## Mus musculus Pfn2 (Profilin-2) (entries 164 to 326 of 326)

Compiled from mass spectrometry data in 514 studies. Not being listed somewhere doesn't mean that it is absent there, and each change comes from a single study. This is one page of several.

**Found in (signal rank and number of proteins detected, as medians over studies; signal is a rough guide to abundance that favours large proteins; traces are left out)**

- small cell lung cancer cells | no. 2700 of 5700 (1 study)
- epididymal white adipose tissue | no. 2800 of 6200 (3 studies, 2200 to 4300)
- anterior presomitic mesoderm | no. 3100 of 7500 (1 study)
- somites | no. 3100 of 7500 (1 study)
- adipose tissue | no. 2900 of 6500 (1 study)
- CLU177 cells | no. 2400 of 4100 (1 study)
- spermatogonia | no. 3100 of 7300 (1 study)
- small intestine | no. 2900 of 6000 (2 studies, 2400 to 3400)
- posterior presomitic mesoderm | no. 3300 of 7400 (1 study)
- cecum | no. 2500 of 4200 (1 study)
- blastocyst | no. 2600 of 4400 (3 studies, 1700 to 2600)
- brown adipose tissue | no. 2900 of 5400 (4 studies, 2400 to 3600)
- B16 cells | no. 3000 of 5600 (1 study)
- forepaw | no. 2300 of 3500 (1 study)
- CD8+ T cells | no. 3600 of 7800 (2 studies, 3500 to 3700)
- head | no. 3200 of 5800 (1 study)
- pancreas | no. 3900 of 7400 (2 studies)
- CD4+ T cells | no. 3900 of 7400 (3 studies, 3500 to 5100)
- Hepa 1-6 cells | no. 4000 of 7800 (1 study)
- liver | no. 4000 of 7300 (8 studies, middle half 3900 to 4400)
- spinal cord macrophages | no. 4300 of 8400 (1 study)
- spinal cord neural stem cells | no. 3500 of 5400 (1 study)
- B16-F10 cells | no. 4200 of 7400 (1 study)
- CGR8 cells | no. 3900 of 6000 (1 study)
- bone marrow | no. 4400 of 7600 (2 studies, 3200 to 5600)
- pluripotent stem cells | no. 4300 of 7000 (1 study)
- fibroblasts | no. 4600 of 7900 (1 study)
- LM3 cells | no. 3900 of 5800 (1 study)
- T cells | no. 4800 of 7400 (1 study)
- Th2 cells | no. 4800 of 7100 (1 study)
- MIN6 cells | no. 5300 of 8300 (1 study)

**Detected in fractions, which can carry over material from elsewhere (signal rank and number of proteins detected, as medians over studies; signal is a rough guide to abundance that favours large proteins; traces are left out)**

- hippocampus, cytosol | no. 62 of 7800 (1 study)
- cerebral cortex, cytosol | no. 78 of 8200 (1 study)
- hippocampus, soluble fraction | no. 81 of 1500 (1 study)
- cortical cultures, culture medium (Mus musculus with Human alphaherpesvirus 1) | no. 120 of 2600 (1 study)
- cortical cultures, culture medium | no. 120 of 2500 (1 study)
- inferior colliculus, synaptosome-enriched P2 fraction | no. 250 of 4700 (1 study)
- striatum, synaptic membranes | no. 180 of 2400 (1 study)
- cerebral cortex, synaptosomes | no. 320 of 6400 (2 studies, 210 to 420)
- cortical neuron neurites, neurites | no. 300 of 4500 (1 study)
- cortical neuron soma, soma | no. 340 of 5800 (1 study)
- skeletal muscle, soluble fraction | no. 250 of 3100 (1 study)
- dental epithelium, nucleus | no. 200 of 2000 (1 study)
- brain, synaptic vesicles | no. 260 of 3100 (1 study)
- frontal cortex, synaptosomes | no. 260 of 3000 (1 study)
- brain, membranes | no. 240 of 2300 (2 studies, 170 to 320)
- brain, synaptoneurosomes | no. 350 of 4300 (1 study)
- dental epithelium, cytoplasm | no. 160 of 790 (1 study)
- striatum, synaptosomes | no. 620 of 7800 (1 study)
- mesothelial cells, cytosol | no. 470 of 4200 (1 study)
- brain, extracellular vesicles | no. 300 of 1700 (4 studies, 130 to 480)
- bone marrow neutrophils, neutrophil extracellular traps (Mus musculus with SFTS virus) | no. 480 of 4200 (1 study)
- synaptosomes | no. 360 of 2300 (2 studies, 280 to 430)
- hippocampus, synaptosomes | no. 510 of 4800 (5 studies, 230 to 960)
- induced regulatory T cells, cell surface | no. 370 of 2400 (1 study)
- retina outer nuclear layer, outer nuclear layer | no. 480 of 3200 (1 study)
- cerebral cortex, synaptic fraction | no. 340 of 1700 (1 study)
- cortical neurons, membranes | no. 380 of 1900 (1 study)
- brain, myelin | no. 290 of 1000 (1 study)
- hippocampus, P2 membrane fraction | no. 520 of 2900 (1 study)
- brain, mitochondria | no. 500 of 2400 (3 studies, 500 to 610)
- brain and spinal cord, myelin | no. 690 of 4400 (1 study)
- spinal cord, insoluble fraction | no. 720 of 3800 (1 study)
- astrocytes, culture medium | no. 690 of 3400 (1 study)
- cancer-associated fibroblasts, culture medium | no. 710 of 3400 (1 study)
- cerebral cortex, synaptoneurosomes | no. 1200 of 8600 (1 study)
- gastrocnemius muscle, soluble fraction | no. 910 of 4300 (1 study)
- retina photoreceptor segments, photoreceptor segments | no. 810 of 3000 (1 study)
- brain microvessels, microvascular fragments | no. 1400 of 9100 (1 study)
- small intestinal epithelial cells, cytosol | no. 1100 of 4900 (1 study)
- gonadal white adipocytes, culture medium | no. 1900 of 6900 (1 study)

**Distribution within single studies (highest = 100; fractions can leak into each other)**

- telencephalon 100, cerebellum 66, skeletal muscle 45, lung 37, down to liver 19
- brain 100, kidney 13, liver 4
- 4-cell embryo 100, late 1-cell embryo 91, 8-cell embryo 88, late 2-cell embryo 87, down to blastocyst 31
- skeletal muscle 100, muscle-tendon junction 73, tendon 40
- cultured microglia 100, microglia 78, BV-2 cells 1
- brain 100, kidney 15, liver 8
- brain 100, skeletal muscle 77, heart 15, kidney 14, down to liver 1
- dorsal spinal cord 100, sciatic nerve 61, dorsal root ganglion 36, paw skin 5
- fractions of neural stem cells: cytosol 100, whole 46, nucleus 3

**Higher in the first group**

- trametinib plus nintedanib (3 days) vs untreated [secreted proteins in concentrated culture supernatant of mouse 9091 pancreatic cancer cells]: 2.6× (n=3)
- trametinib plus nintedanib (7 days) vs untreated [secreted proteins in concentrated culture supernatant of mouse 9091 pancreatic cancer cells]: 3.4× (n=3)
- Myc knockout vs control [splenic follicular B cells from mice, sorted and activated in culture with anti-IgM and IL-4 for 24 h]: 2.7× (n=3)
- MYCi361 vs untreated, both activated [primary B cells from mouse lymph nodes]: 1.7× (n=3)
- T-cadherin siRNA vs control siRNA [C2C12 mouse myotubes]: 1.6× (n=4)
- FOXK1 overexpression vs empty vector, non-stimulated [primary CD4+ T cells from mice transduced with a Foxk1 vector vs primary CD4+ T cells from mice transduced with an empty vector]: 1.9× (n=4)
- FOXK1 overexpression vs empty vector, both activated with CD3/CD28 for 48 h [primary CD4+ T cells from mice transduced with a Foxk1 vector vs primary CD4+ T cells from mice transduced with an empty vector]: 1.8× (n=4)
- Dot1l knockout vs wild type [mouse CD8 T cells activated and expanded in culture for 8 days]: 2× (n=4)
- SGC-0946 vs DMSO [mouse CD8 T cells activated and expanded in culture for 8 days]: 1.8× (n=4)
- A30P alpha-synuclein transgenic vs wild type, at 18 months of age [cerebrospinal fluid of mice]: 4.2× (n=6)
- 18 months vs 3 months of age, A30P transgenic [cerebrospinal fluid of mice]: 6× (n=6)
- Wdr7 knockout vs control sgRNA [post-nuclear supernatant of doxycycline-induced Cas9 mouse embryonic fibroblasts]: 3× (n=4)
- 96 h vs 0 h [mouse embryonic stem cell-derived gastruloids]: 1.8× (n=3)
- 120 h vs 0 h [mouse embryonic stem cell-derived gastruloids]: 2.8× (n=3)
- 72 h vs 0 h [mouse embryonic stem cell-derived gastruloids]: quantified only in 72 h (n=3)
- medium from Atg7 knockout adipocytes vs medium from wild type adipocytes, both on high-fat diet [medium conditioned for 24 h by gonadal white adipose tissue adipocytes from high-fat-diet-fed mice]: 1.6× (n=4)
- Foxn1 overexpression vs GFP control, both in normoxia [cultured mouse keratinocytes co-cultured with dermal fibroblasts]: 2.7×
- Foxn1 overexpression vs GFP control, both in hypoxia [cultured mouse keratinocytes co-cultured with dermal fibroblasts]: 2.7×
- Slc6a6 (TauT) knockout vs wild type [Lin-negative leukemia stem cells sorted from spleens of leukemic mice]: 1.8× (n=5)
- hepatocyte-specific Atg7 knockout vs control [cytoplasmic fraction of livers from 3-month-old C57BL/6 mice]: 3.6×
- hepatocyte Atg7 knockout with p62 S351A vs control [cytoplasmic fraction of livers from 3-month-old C57BL/6 mice]: 3.2×
- with gut microbiota vs germ-free, both fed high oleic safflower oil diet [liver of mice]: 2× (n=5)
- day 21 vs day 7 of osteogenic differentiation [matrix vesicles isolated from extracellular matrix of MC3T3-E1 mouse osteoblast cultures]: 2× (n=3)
- E15.5 vs E14 [neocortex lysate of CD-1 mice]: 1.5× (n=3)
- postnatal day 10 vs day 5 [oocytes isolated from mouse ovaries]: 1.8× (n=6)
- beta-cell Atg7 knockout vs littermate control [islets of Langerhans from young adult mice]: 1.4× (n=3)
- hormone pellet (8 weeks) vs untreated [prostate tissue of mice]: 3.6× (n=7)
- 14-week-old vs 4-week-old females [sciatic nerve of C57BL/6J mice]: 1.7× (n=3)
- early diplotene vs late pachytene spermatocytes [sorted male germ cells from mouse testis]: 2.8× (n=3)
- 8 weeks vs 4 weeks of age [spleen of C57BL/6J mice]: 1.6× (n=10)

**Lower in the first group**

- activated vs naive [primary B cells from mouse lymph nodes]: 3× (n=3)
- anti-CD40 (40 h) vs naive [B cells purified from lymph nodes of adult C57BL/6 mice]: quantified only in naive (n=3)
- anti-IgM + anti-CD40 (40 h) vs naive [B cells purified from lymph nodes of adult C57BL/6 mice]: 2.3× (n=3)
- blastocyst vs full-grown oocyte [blastocysts from C57BL/6J female x PWK/PhJ male mice, cultured in vitro from 8-cell embryos vs full-grown oocytes of C57BL/6J female mice]: 10× (n=2)
- mTOR inhibitor (5 days) vs normal E4.5 [single pre-implantation mouse embryos]: 1.9× (n=4)
- Compound 27 Elovl1 inhibitor (7 days) vs vehicle [membrane fraction of bone marrow cells from INR leukemic mice co-cultured with bone marrow endothelial cells]: 4.2× (n=3)
- Fa2h knockout vs wild type, at 13 months of age [myelin purified from brains of mice]: 1.3× (n=3)
- CYLD-deficient vs wild-type, day 3 of reprogramming [mouse embryonic fibroblasts and early iPSC colonies during reprogramming with Yamanaka factors]: 1.7× (n=3)
- CYLD-deficient vs wild-type, day 4 of reprogramming [mouse embryonic fibroblasts and early iPSC colonies during reprogramming with Yamanaka factors]: 2.8× (n=3)
- serum/LIF steady state vs 2iL ground state [mouse E14Tg2a embryonic stem cells]: 2.4× (n=3)
- wild-type Citrobacter rodentium infection vs uninfected [intestinal epithelial cells isolated from the colon of mice]: 3× (n=2)
- 4 weeks vs 1 week of age [kidney of C57BL/6J mice]: 1.6× (n=10)
- 4 weeks vs 1 week of age [liver of C57BL/6J mice]: 2.1× (n=10)
- p62 T352A knock-in vs p62 wild type, both with hepatocyte Atg7 knockout [cytoplasmic fraction of livers from 3-month-old C57BL/6 mice]: 2.7×
- 4F mini-oocytes (day 21) vs in vivo fully grown oocytes [oocyte-like cells (mini-oocytes) induced in culture from mouse embryonic stem cells vs fully grown oocytes collected from ovaries of mice]: 1.9× (n=3)
- 8F mini-oocytes (day 21) vs in vivo fully grown oocytes [oocyte-like cells (mini-oocytes) induced in culture from mouse embryonic stem cells vs fully grown oocytes collected from ovaries of mice]: 2.3× (n=3)
- postnatal day 5 vs day 2 [oocytes isolated from mouse ovaries]: 2.2× (n=6)
- imiquimod with vehicle gel vs vehicle gel only [back skin of adult mice]: 1.8× (n=6)
- zygotene vs leptotene spermatocytes [sorted male germ cells from mouse testis]: 1.5× (n=3)
- human aromatase overexpression (AROM+) vs wild type [testis of 11-month-old male mice]: 1.5× (n=3)

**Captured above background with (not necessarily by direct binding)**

- anti-gephyrin antibody 3B11 pull-down vs control IgG pull-down [pull-downs with anti-gephyrin or control binders from cortex and hippocampus lysates of adult C57BL/6J mice vs pull-downs with control IgG from cortex and hippocampus lysates of adult C57BL/6J mice]: quantified only in 3B11 antibody (n=3, technical repeats)
- anti-gephyrin DARPin-hFc 27F3 pull-down vs control DARPin E3_5-hFc pull-down [pull-downs with anti-gephyrin or control binders from cortex and hippocampus lysates of adult C57BL/6J mice]: quantified only in DARPin 27F3 (n=3, technical repeats)
- anti-gephyrin DARPin-hFc 27G2 pull-down vs control DARPin E3_5-hFc pull-down [pull-downs with anti-gephyrin or control binders from cortex and hippocampus lysates of adult C57BL/6J mice]: quantified only in DARPin 27G2 (n=3, technical repeats)
- BirA*-PDLIM5 proximity labelling vs BirA* control [streptavidin pull-downs of biotinylated proteins from mouse im-PSC-C2 pancreatic fibroblasts]: quantified only in PDLIM5 bait (n=3)
- APEX2 labeling vs APEX2-negative control [streptavidin pull-downs from medial forebrain bundle of adult mice with APEX2 expressed in dopaminergic neurons]: 3.7× (n=4)
- APEX2-CCNF biotinylation with biotin-phenol vs without biotin-phenol [streptavidin pull-downs from mouse N2a cells stably expressing myc-APEX2-CCNF]: quantified only in with biotin-phenol (n=3)
- TMEM192-3xHA anti-HA LysoIP vs untagged background, cells without human APOE [anti-HA lysosome immunoprecipitates from mouse Neuro-2a neuroblastoma cells]: 9.9× (n=3)
- TMEM192-3xHA anti-HA LysoIP vs untagged background, cells expressing human APOE3 [anti-HA lysosome immunoprecipitates from mouse Neuro-2a neuroblastoma cells]: 16× (n=3)
- TMEM192-3xHA anti-HA LysoIP vs untagged background, cells expressing human APOE4 [anti-HA lysosome immunoprecipitates from mouse Neuro-2a neuroblastoma cells]: 9.8× (n=3)
- APEX2 labeling vs APEX2-negative control [streptavidin pull-downs from striatum of adult mice with APEX2 expressed in dopaminergic neurons]: 11× (n=4)
- APEX2 labeling vs APEX2-negative control [streptavidin pull-downs from ventral midbrain of adult mice with APEX2 expressed in dopaminergic neurons]: 7.5× (n=4)

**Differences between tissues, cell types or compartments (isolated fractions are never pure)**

- pericentric heterochromatin vs whole nuclei, brain [Mus musculus brain]: quantified only in brain nuclei (n=3)
- brain capillary fraction vs whole brain lysate [Mus musculus]: 14× lower (n=4)
- isolated brain endothelial cells vs full brain tissue [Mus musculus]: 9.3× lower (n=4)
- cerebellum vs hippocampus, males [Mus musculus synaptic membranes]: 1.9× higher (n=4)
- GFP-positive interneurons vs GFP-negative cells, both from sham mice [Mus musculus]: 2.6× higher (n=6)
- GFP-positive interneurons vs GFP-negative cells, both sham [Mus musculus]: 2.2× higher (n=6)
- cTECs vs mTECs [Mus musculus]: 1.6× higher (n=3)
- dorsal spinal cord vs dorsal root ganglia [Mus musculus]: 2.7× higher (n=6)
- heart vs skeletal muscle [Mus musculus]: 1.8× lower (n=4)
- kidney vs brain [Mus musculus]: 7.6× lower (n=2)
- kidney vs brain [Mus musculus]: 6.6× lower (n=2)
- kidney vs liver, ZT4 [Mus musculus nuclear extract]: quantified only in Kidney ZT4 (n=3)
- kidney vs liver, ZT7 [Mus musculus nuclear extract]: quantified only in Kidney ZT7 (n=3)
- kidney vs liver, ZT10 [Mus musculus nuclear extract]: quantified only in Kidney ZT10 (n=3)
- left atrium vs left ventricle [heart tissue of mice]: 1.6× lower (n=3)
- liver vs brain [Mus musculus]: 28× lower (n=2)
- liver vs brain [Mus musculus]: 12× lower (n=2)
- nucleus vs whole cell input [mouse neural stem cells]: 14× lower (n=4)
- nucleus vs cytosol [mouse neural stem cells]: 32× lower (n=4)
- outer nuclear layer vs photoreceptor segments, in control mice [Mus musculus]: 2.1× higher (n=6)
- telencephalon vs cerebellum [Mus musculus]: 1.4× higher (n=4)
- tendon vs central muscle [soleus muscle of mice, dissected into parts]: 2.4× lower (n=4)